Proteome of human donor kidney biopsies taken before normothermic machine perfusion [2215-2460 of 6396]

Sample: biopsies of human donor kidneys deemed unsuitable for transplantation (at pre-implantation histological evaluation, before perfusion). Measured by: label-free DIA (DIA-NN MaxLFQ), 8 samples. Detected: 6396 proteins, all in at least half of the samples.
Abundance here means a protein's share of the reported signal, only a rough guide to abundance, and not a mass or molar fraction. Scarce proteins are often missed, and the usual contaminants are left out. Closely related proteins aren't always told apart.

| Gene name | Protein id | Protein | Amount (ppm) |
| --- | --- | --- | --- |
| CSNK1A1 | P48729 | Casein kinase I isoform alpha | 72 |
| SH3GL1 | Q99961 | Endophilin-A2 | 72 |
| TXNDC17 | Q9BRA2 | Thioredoxin domain-containing protein 17 | 72 |
| NLN | Q9BYT8 | Neurolysin, mitochondrial | 72 |
| IYD | Q6PHW0 | Iodotyrosine deiodinase 1 | 72 |
| RNPS1 | Q15287 | RNA-binding protein with serine-rich domain 1 | 72 |
| FKBP3 | Q00688 | Peptidyl-prolyl cis-trans isomerase FKBP3 | 72 |
| PRODH | O43272 | Proline dehydrogenase 1, mitochondrial | 72 |
| RASAL1 | O95294 | RasGAP-activating-like protein 1 | 72 |
| CFL2 | Q9Y281 | Cofilin-2 | 72 |
| MCEE | Q96PE7 | Methylmalonyl-CoA epimerase, mitochondrial | 72 |
| ZBTB8OS | Q8IWT0 | Protein archease | 72 |
| TARS2 | Q9BW92 | Threonine--tRNA ligase, mitochondrial | 71 |
| LGMN | Q99538 | Legumain | 71 |
| ARPIN | Q7Z6K5 | Arpin | 71 |
| PALS2 | Q9NZW5 | Protein PALS2 | 71 |
| RAB34 | Q9BZG1 | Ras-related protein Rab-34 | 71 |
| PRMT1 | Q99873 | Protein arginine N-methyltransferase 1 | 71 |
| SLC12A7 | Q9Y666 | Solute carrier family 12 member 7 | 71 |
| APIP | Q96GX9 | Methylthioribulose-1-phosphate dehydratase | 71 |
| TTC19 | Q6DKK2 | Tetratricopeptide repeat protein 19, mitochondrial | 71 |
| NUP88 | Q99567 | Nuclear pore complex protein Nup88 | 71 |
| CPSF6 | Q16630 | Cleavage and polyadenylation specificity factor subunit 6 | 71 |
| EIPR1 | Q53HC9 | EARP and GARP complex-interacting protein 1 | 71 |
| SIRT3 | Q9NTG7 | NAD-dependent protein deacetylase sirtuin-3, mitochondrial | 71 |
| FUBP3 | Q96I24 | Far upstream element-binding protein 3 | 71 |
| ERH | P84090 | Enhancer of rudimentary homolog | 71 |
| SRP68 | Q9UHB9 | Signal recognition particle subunit SRP68 | 70 |
| CLCN5 | P51795 | H(+)/Cl(-) exchange transporter 5 | 70 |
| TRIP10 | Q15642 | Cdc42-interacting protein 4 | 70 |
| SMS | P52788 | Spermine synthase | 70 |
| GOPC | Q9HD26 | Golgi-associated PDZ and coiled-coil motif-containing protein | 70 |
| MTREX | P42285 | Exosome RNA helicase MTR4 | 70 |
| AP1M2 | Q9Y6Q5 | AP-1 complex subunit mu-2 | 70 |
| POLR2B | P30876 | DNA-directed RNA polymerase II subunit RPB2 | 70 |
| EIF2B1 | Q14232 | Translation initiation factor eIF2B subunit alpha | 70 |
| IGSF8 | Q969P0 | Immunoglobulin superfamily member 8 | 70 |
| BCLAF1 | Q9NYF8 | Bcl-2-associated transcription factor 1 | 70 |
| MRPL21 | Q7Z2W9 | Large ribosomal subunit protein bL21m | 70 |
| TMX3 | Q96JJ7 | Protein disulfide-isomerase TMX3 | 70 |
| PLCD1 | P51178 | 1-phosphatidylinositol 4,5-bisphosphate phosphodiesterase delta-1 | 70 |
| IGKV3-20 | P01619 | Immunoglobulin kappa variable 3-20 | 70 |
| DDRGK1 | Q96HY6 | DDRGK domain-containing protein 1 | 70 |
| NUP133 | Q8WUM0 | Nuclear pore complex protein Nup133 | 70 |
| UAP1L1 | Q3KQV9 | UDP-N-acetylhexosamine pyrophosphorylase-like protein 1 | 70 |
| TK2 | O00142 | Thymidine kinase 2, mitochondrial | 70 |
| VWA5A | O00534 | von Willebrand factor A domain-containing protein 5A | 70 |
| NCOA5 | Q9HCD5 | Nuclear receptor coactivator 5 | 70 |
| PRKCD | Q05655 | Protein kinase C delta type | 70 |
| RAP2B | P61225 | Ras-related protein Rap-2b | 70 |
| DAB2IP | Q5VWQ8 | Disabled homolog 2-interacting protein | 69 |
| MRPL49 | Q13405 | Large ribosomal subunit protein mL49 | 69 |
| DOCK5 | Q9H7D0 | Dedicator of cytokinesis protein 5 | 69 |
| PIK3CB | P42338 | Phosphatidylinositol 4,5-bisphosphate 3-kinase catalytic subunit beta isoform | 69 |
| MFN2 | O95140 | Mitofusin-2 | 69 |
| SART1 | O43290 | U4/U6.U5 tri-snRNP-associated protein 1 | 69 |
| CHL1 | O00533 | Neural cell adhesion molecule L1-like protein | 69 |
| RBPMS | Q93062 | RNA-binding protein with multiple splicing | 69 |
| DDX18 | Q9NVP1 | ATP-dependent RNA helicase DDX18 | 69 |
| TRNT1 | Q96Q11 | CCA tRNA nucleotidyltransferase 1, mitochondrial | 69 |
| RMDN2 | Q96LZ7 | Regulator of microtubule dynamics protein 2 | 69 |
| PCMT1 | P22061 | Protein-L-isoaspartate(D-aspartate) O-methyltransferase | 69 |
| GLYR1 | Q49A26 | Cytokine-like nuclear factor N-PAC | 69 |
| DNAJC5 | Q9H3Z4 | DnaJ homolog subfamily C member 5 | 69 |
| GLA | P06280 | Alpha-galactosidase A | 69 |
| FMOD | Q06828 | Fibromodulin | 69 |
| UBE4A | Q14139 | Ubiquitin conjugation factor E4 A | 69 |
| H6PD | O95479 | GDH/6PGL endoplasmic bifunctional protein | 69 |
| SMARCA2 | P51531 | SWI/SNF-related matrix-associated actin-dependent regulator of chromatin subfamily A member 2 | 69 |
| DTYMK | P23919 | Thymidylate kinase | 69 |
| EIF2A | Q9BY44 | Eukaryotic translation initiation factor 2A | 69 |
| NECTIN2 | Q92692 | Nectin-2 | 69 |
| DMAC2L | Q99766 | ATP synthase subunit s, mitochondrial | 69 |
| WBP2 | Q969T9 | WW domain-binding protein 2 | 68 |
| EPB41L5 | Q9HCM4 | Band 4.1-like protein 5 | 68 |
| RCC2 | Q9P258 | Protein RCC2 | 68 |
| SLC25A36 | Q96CQ1 | Solute carrier family 25 member 36 | 68 |
| SSU72 | Q9NP77 | RNA polymerase II subunit A C-terminal domain phosphatase SSU72 | 68 |
| NDUFAF2 | Q8N183 | NADH dehydrogenase [ubiquinone] 1 alpha subcomplex assembly factor 2 | 68 |
| PGLS | O95336 | 6-phosphogluconolactonase | 68 |
| NPHS1 | O60500 | Nephrin | 68 |
| KIRREL1 | Q96J84 | Kin of IRRE-like protein 1 | 68 |
| MTA2 | O94776 | Metastasis-associated protein MTA2 | 68 |
| NUBPL | Q8TB37 | Iron-sulfur cluster transfer protein NUBPL | 68 |
| DHX30 | Q7L2E3 | ATP-dependent RNA helicase DHX30 | 68 |
| TBC1D4 | O60343 | TBC1 domain family member 4 | 68 |
| THSD4 | Q6ZMP0 | Thrombospondin type-1 domain-containing protein 4 | 68 |
| PDIA5 | Q14554 | Protein disulfide-isomerase A5 | 68 |
| IGHV3-48 | P01763 | Immunoglobulin heavy variable 3-48 | 68 |
| FABP4 | P15090 | Fatty acid-binding protein, adipocyte | 68 |
| NEBL | O76041 | Nebulette | 68 |
| NUP210 | Q8TEM1 | Nuclear pore membrane glycoprotein 210 | 68 |
| PPM1B | O75688 | Protein phosphatase 1B | 68 |
| GET3 | O43681 | ATPase GET3 | 67 |
| BIRC6 | Q9NR09 | Dual E2 ubiquitin-conjugating enzyme/E3 ubiquitin-protein ligase BIRC6 | 67 |
| PSMA2 | P25787 | Proteasome subunit alpha type-2 | 67 |
| GOLM2 | Q6P4E1 | Protein GOLM2 | 67 |
| RANBP2 | P49792 | E3 SUMO-protein ligase RanBP2 | 67 |
| NEGR1 | Q7Z3B1 | Neuronal growth regulator 1 | 67 |
| NUDT2 | P50583 | Bis(5'-nucleosyl)-tetraphosphatase [asymmetrical] | 67 |
| ANKS1A | Q92625 | Ankyrin repeat and SAM domain-containing protein 1A | 67 |
| YARS1 | P54577 | Tyrosine--tRNA ligase, cytoplasmic | 67 |
| RABGGTA | Q92696 | Geranylgeranyl transferase type-2 subunit alpha | 67 |
| ACTR10 | Q9NZ32 | Actin-related protein 10 | 67 |
| SEC11A | P67812 | Signal peptidase complex catalytic subunit SEC11A | 67 |
| EXOC1 | Q9NV70 | Exocyst complex component 1 | 67 |
| PRPF19 | Q9UMS4 | Pre-mRNA-processing factor 19 | 67 |
| COPS3 | Q9UNS2 | COP9 signalosome complex subunit 3 | 67 |
| EML1 | O00423 | Echinoderm microtubule-associated protein-like 1 | 67 |
| SLC26A1 | Q9H2B4 | Sulfate anion transporter 1 | 67 |
| CPM | P14384 | Carboxypeptidase M | 66 |
| HECTD3 | Q5T447 | E3 ubiquitin-protein ligase HECTD3 | 66 |
| NPEPL1 | Q8NDH3 | Probable aminopeptidase NPEPL1 | 66 |
| DYNC1LI2 | O43237 | Cytoplasmic dynein 1 light intermediate chain 2 | 66 |
| EIF2B3 | Q9NR50 | Translation initiation factor eIF2B subunit gamma | 66 |
| CUL4B | Q13620 | Cullin-4B | 66 |
| MYC | P01106 | Myc proto-oncogene protein | 66 |
| FYCO1 | Q9BQS8 | FYVE and coiled-coil domain-containing protein 1 | 66 |
| SLC2A9 | Q9NRM0 | Solute carrier family 2, facilitated glucose transporter member 9 | 66 |
| SF3A3 | Q12874 | Splicing factor 3A subunit 3 | 66 |
| HLA-DPA1 | P20036 | HLA class II histocompatibility antigen, DP alpha 1 chain | 66 |
| MIA2 | Q96PC5 | Melanoma inhibitory activity protein 2 | 66 |
| GIPC1 | O14908 | PDZ domain-containing protein GIPC1 | 66 |
| GLTP | Q9NZD2 | Glycolipid transfer protein | 66 |
| GOLGA4 | Q13439 | Golgin subfamily A member 4 | 66 |
| EFR3A | Q14156 | Protein EFR3 homolog A | 66 |
| ARMCX3 | Q9UH62 | Armadillo repeat-containing X-linked protein 3 | 66 |
| STAG1 | Q8WVM7 | Cohesin subunit SA-1 | 66 |
| PPFIBP1 | Q86W92 | Liprin-beta-1 | 66 |
| ESD | P10768 | S-formylglutathione hydrolase | 66 |
| YIPF6 | Q96EC8 | Protein YIPF6 | 66 |
| SEC63 | Q9UGP8 | Translocation protein SEC63 homolog | 65 |
| PITRM1 | Q5JRX3 | Presequence protease, mitochondrial | 65 |
| RBM8A | Q9Y5S9 | RNA-binding protein 8A | 65 |
| AP3S1 | Q92572 | AP-3 complex subunit sigma-1 | 65 |
| LAMA1 | P25391 | Laminin subunit alpha-1 | 65 |
| CEACAM1 | P13688 | Cell adhesion molecule CEACAM1 | 65 |
| GAK | O14976 | Cyclin-G-associated kinase | 65 |
| PDLIM1 | O00151 | PDZ and LIM domain protein 1 | 65 |
| CFB | P00751 | Complement factor B | 65 |
| NUP205 | Q92621 | Nuclear pore complex protein Nup205 | 65 |
| RPE | Q96AT9 | Ribulose-phosphate 3-epimerase | 65 |
| COMMD3 | Q9UBI1 | COMM domain-containing protein 3 | 65 |
| VPS16 | Q9H269 | Vacuolar protein sorting-associated protein 16 homolog | 65 |
| OSBPL8 | Q9BZF1 | Oxysterol-binding protein-related protein 8 | 65 |
| PUDP | Q08623 | Pseudouridine-5'-phosphatase | 65 |
| ARAF | P10398 | Serine/threonine-protein kinase A-Raf | 65 |
| SRRM2 | Q9UQ35 | Serine/arginine repetitive matrix protein 2 | 65 |
| ALG11 | Q2TAA5 | GDP-Man:Man(3)GlcNAc(2)-PP-Dol alpha-1,2-mannosyltransferase | 65 |
| PPP2R5B | Q15173 | Serine/threonine-protein phosphatase 2A 56 kDa regulatory subunit beta isoform | 65 |
| EIF5B | O60841 | Eukaryotic translation initiation factor 5B | 65 |
| CEMIP2 | Q9UHN6 | Cell surface hyaluronidase CEMIP2 | 65 |
| MYO1E | Q12965 | Unconventional myosin-Ie | 65 |
| MRPS7 | Q9Y2R9 | Small ribosomal subunit protein uS7m | 65 |
| SDSL | Q96GA7 | Serine dehydratase-like | 65 |
| XYLB | O75191 | Xylulose kinase | 65 |
| PIR | O00625 | Pirin | 65 |
| GAMT | Q14353 | Guanidinoacetate N-methyltransferase | 65 |
| SCFD1 | Q8WVM8 | Sec1 family domain-containing protein 1 | 65 |
| CLIP1 | P30622 | CAP-Gly domain-containing linker protein 1 | 65 |
| IPO7 | O95373 | Importin-7 | 65 |
| AHSG | P02765 | Alpha-2-HS-glycoprotein | 65 |
| NAA10 | P41227 | N-alpha-acetyltransferase 10 | 65 |
| CLDN3 | O15551 | Claudin-3 | 65 |
| LIN7A | O14910 | Protein lin-7 homolog A | 65 |
| USP15 | Q9Y4E8 | Ubiquitin carboxyl-terminal hydrolase 15 | 65 |
| THUMPD1 | Q9NXG2 | THUMP domain-containing protein 1 | 65 |
| RAB9A | P51151 | Ras-related protein Rab-9A | 65 |
| TBL2 | Q9Y4P3 | Transducin beta-like protein 2 | 65 |
| PRRC1 | Q96M27 | Protein PRRC1 | 64 |
| APPL2 | Q8NEU8 | DCC-interacting protein 13-beta | 64 |
| GPRC5C | Q9NQ84 | G-protein coupled receptor family C group 5 member C | 64 |
| TUBGCP2 | Q9BSJ2 | Gamma-tubulin complex component 2 | 64 |
| PPFIA1 | Q13136 | Liprin-alpha-1 | 64 |
| PALS1 | Q8N3R9 | Protein PALS1 | 64 |
| MIEN1 | Q9BRT3 | Migration and invasion enhancer 1 | 64 |
| CKMT2 | P17540 | Creatine kinase S-type, mitochondrial | 64 |
| GPRC5B | Q9NZH0 | G-protein coupled receptor family C group 5 member B | 64 |
| MTOR | P42345 | Serine/threonine-protein kinase mTOR | 64 |
| UBA2 | Q9UBT2 | SUMO-activating enzyme subunit 2 | 64 |
| LANCL2 | Q9NS86 | LanC-like protein 2 | 64 |
| MRPS2 | Q9Y399 | Small ribosomal subunit protein uS2m | 64 |
| COX20 | Q5RI15 | Cytochrome c oxidase assembly protein COX20, mitochondrial | 64 |
| MAP2K6 | P52564 | Dual specificity mitogen-activated protein kinase kinase 6 | 64 |
| RPA1 | P27694 | Replication protein A 70 kDa DNA-binding subunit | 64 |
| FLNC | Q14315 | Filamin-C | 64 |
| PKP2 | Q99959 | Plakophilin-2 | 64 |
| IDI1 | Q13907 | Isopentenyl-diphosphate Delta-isomerase 1 | 64 |
| ROCK1 | Q13464 | Rho-associated protein kinase 1 | 64 |
| MAP1S | Q66K74 | Microtubule-associated protein 1S | 64 |
| DMTN | Q08495 | Dematin | 64 |
| TMX2 | Q9Y320 | Thioredoxin-related transmembrane protein 2 | 64 |
| KNG1 | P01042 | Kininogen-1 | 64 |
| SNTB1 | Q13884 | Beta-1-syntrophin | 64 |
| IPO4 | Q8TEX9 | Importin-4 | 63 |
| HOMER3 | Q9NSC5 | Homer protein homolog 3 | 63 |
| COBLL1 | Q53SF7 | Cordon-bleu protein-like 1 | 63 |
| ZW10 | O43264 | Centromere/kinetochore protein zw10 homolog | 63 |
| FBLN5 | Q9UBX5 | Fibulin-5 | 63 |
| CD46 | P15529 | Membrane cofactor protein | 63 |
| NT5C3A | Q9H0P0 | Cytosolic 5'-nucleotidase 3A | 63 |
| DAG1 | Q14118 | Dystroglycan 1 | 63 |
| RALGAPB | Q86X10 | Ral GTPase-activating protein subunit beta | 63 |
| UBA3 | Q8TBC4 | NEDD8-activating enzyme E1 catalytic subunit | 63 |
| USH1C | Q9Y6N9 | Harmonin | 63 |
| COQ10B | Q9H8M1 | Coenzyme Q-binding protein COQ10 homolog B, mitochondrial | 63 |
| MDP1 | Q86V88 | Magnesium-dependent phosphatase 1 | 63 |
| SH3BGRL2 | Q9UJC5 | SH3 domain-binding glutamic acid-rich-like protein 2 | 63 |
| HMOX1 | P09601 | Heme oxygenase 1 | 63 |
| AGO1 | Q9UL18 | Protein argonaute-1 | 63 |
| ABHD16A | O95870 | Phosphatidylserine lipase ABHD16A | 63 |
| WDR77 | Q9BQA1 | Methylosome protein WDR77 | 63 |
| LTBP4 | Q8N2S1 | Latent-transforming growth factor beta-binding protein 4 | 63 |
| RPS12 | P25398 | Small ribosomal subunit protein eS12 | 63 |
| OXSM | Q9NWU1 | 3-oxoacyl-[acyl-carrier-protein] synthase, mitochondrial | 63 |
| VPS11 | Q9H270 | Vacuolar protein sorting-associated protein 11 homolog | 63 |
| MIOS | Q9NXC5 | GATOR2 complex protein MIOS | 63 |
| EIF4B | P23588 | Eukaryotic translation initiation factor 4B | 63 |
| MPP7 | Q5T2T1 | MAGUK p55 subfamily member 7 | 63 |
| SNRNP70 | P08621 | U1 small nuclear ribonucleoprotein 70 kDa | 63 |
| RIPK1 | Q13546 | Receptor-interacting serine/threonine-protein kinase 1 | 63 |
| ARFGEF1 | Q9Y6D6 | Brefeldin A-inhibited guanine nucleotide-exchange protein 1 | 63 |
| FAF2 | Q96CS3 | FAS-associated factor 2 | 62 |
| TBC1D23 | Q9NUY8 | TBC1 domain family member 23 | 62 |
| PAFAH1B3 | Q15102 | Platelet-activating factor acetylhydrolase IB subunit alpha1 | 62 |
| KLC4 | Q9NSK0 | Kinesin light chain 4 | 62 |
| PTGFRN | Q9P2B2 | Prostaglandin F2 receptor negative regulator | 62 |
| ATP6V1C2 | Q8NEY4 | V-type proton ATPase subunit C 2 | 62 |
| PON2 | Q15165 | Serum paraoxonase/arylesterase 2 | 62 |
| PSMD5 | Q16401 | 26S proteasome non-ATPase regulatory subunit 5 | 62 |
| DHRS7B | Q6IAN0 | Dehydrogenase/reductase SDR family member 7B | 62 |
| SLC27A4 | Q6P1M0 | Long-chain fatty acid transport protein 4 | 62 |
| BZW1 | Q7L1Q6 | eIF5-mimic protein 2 | 62 |
| ATP2B4 | P23634 | Plasma membrane calcium-transporting ATPase 4 | 62 |
| GPAT3 | Q53EU6 | Glycerol-3-phosphate acyltransferase 3 | 62 |
| RAB17 | Q9H0T7 | Ras-related protein Rab-17 | 62 |
| DIAPH1 | O60610 | Protein diaphanous homolog 1 | 62 |
| SLC7A8 | Q9UHI5 | Large neutral amino acids transporter small subunit 2 | 62 |
| MPP1 | Q00013 | 55 kDa erythrocyte membrane protein | 62 |
| EPB41 | P11171 | Protein 4.1 | 62 |
| KMO | O15229 | Kynurenine 3-monooxygenase | 62 |
| UGT3A1 | Q6NUS8 | UDP-glucuronosyltransferase 3A1 | 62 |
| UBA5 | Q9GZZ9 | Ubiquitin-like modifier-activating enzyme 5 | 62 |
| TIAL1 | Q01085 | Nucleolysin TIAR | 62 |
| MRPL4 | Q9BYD3 | Large ribosomal subunit protein uL4m | 62 |
| RWDD1 | Q9H446 | RWD domain-containing protein 1 | 62 |